**VIT_18s0001g12290 (Outer envelope pore protein 24, chloroplastic) in Vitis vinifera [E0CQ31]**

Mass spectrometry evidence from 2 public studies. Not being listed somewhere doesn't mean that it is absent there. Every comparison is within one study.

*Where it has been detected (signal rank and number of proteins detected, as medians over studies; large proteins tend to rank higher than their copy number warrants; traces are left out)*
leaf (Vitis vinifera with Grapevine red blotch virus) | rank 440 of 3000 (1 study)
leaf | rank 440 of 2900 (1 study)
young leaf | rank 450 of 2400 (1 study)
young leaf (Vitis vinifera with Grapevine red blotch virus) | rank 520 of 2400 (1 study)
leaf petiole (Vitis vinifera with Grapevine red blotch virus) | rank 980 of 4000 (1 study)
leaf petiole | rank 1000 of 3900 (1 study)
berry mesocarp | rank 860 of 1400 (1 study)

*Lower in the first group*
veraison vs pre-veraison, in berry mesocarp of Niagara Rosada grapevine: 3.1-fold (n=3)
post-veraison vs pre-veraison, in berry mesocarp of Niagara Rosada grapevine: 3.7-fold (n=3)